== vesicle-fusing ATPase (VPS4A), Sus scrofa ==

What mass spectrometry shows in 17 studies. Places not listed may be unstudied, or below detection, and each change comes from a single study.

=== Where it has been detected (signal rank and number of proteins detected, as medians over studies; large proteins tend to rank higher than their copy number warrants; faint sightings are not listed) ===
- longissimus dorsi muscle — rank 840 of 5100 (1 study)
- skeletal muscle — rank 780 of 3000 (1 study)
- proximal colon — rank 980 of 3500 (1 study)
- lung — rank 1500 of 6100 (1 study)
- left ventricle — rank 1400 of 5000 (1 study)
- distal colon — rank 1100 of 3200 (1 study)
- right ventricle — rank 1400 of 5000 (1 study)
- left atrium — rank 1500 of 5200 (1 study)
- endometrium — rank 1600 of 5100 (1 study)
- right atrium — rank 1700 of 5200 (1 study)
- pancreatic ductal organoids — rank 2100 of 8300 (1 study)
- caudate nucleus — rank 1700 of 5100 (1 study)
- granulosa cells — rank 1600 of 4300 (1 study)
- cecum — rank 1500 of 3500 (1 study)
- pancreas — rank 2100 of 6500 (2 studies, 1400 to 2800)
- ileum — rank 1600 of 3300 (1 study)
- heart left ventricle — rank 1700 of 3500 (1 study)
- cerebral cortex — rank 2100 of 4600 (1 study)
- stomach fundus — rank 1500 of 2400 (1 study)
- heart — rank 1600 of 2400 (1 study)
- kidney — rank 2000 of 3300 (1 study)
- anterior pituitary cells — rank 2900 of 6400 (1 study)
- liver — rank 2900 of 5600 (1 study)
- lung — rank 3000 of 4600 (1 study)